fruK – Tagatose-6-phosphate kinase in Clostridioides difficile

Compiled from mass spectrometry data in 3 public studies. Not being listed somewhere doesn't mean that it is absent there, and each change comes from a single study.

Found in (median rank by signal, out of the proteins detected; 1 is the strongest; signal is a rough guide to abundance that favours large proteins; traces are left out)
  cultured cells	rank 420 of 1700 (2 studies, 210 to 640)
  cultured cells (Clostridioides difficile with Agathobacter rectalis)	rank 430 of 1700 (1 study)

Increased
  co-culture with Bifidobacterium longum (separated by transwell membrane, 10 h) vs monoculture — Clostridioides difficile ATCC 9689 cells grown in RCM medium in a transwell bottom chamber — 2-fold (n=4)
  co-culture with Agathobacter rectalis vs mono-culture — Clostridioides difficile 630 grown anaerobically in mGAM medium — 1.6-fold (n=4)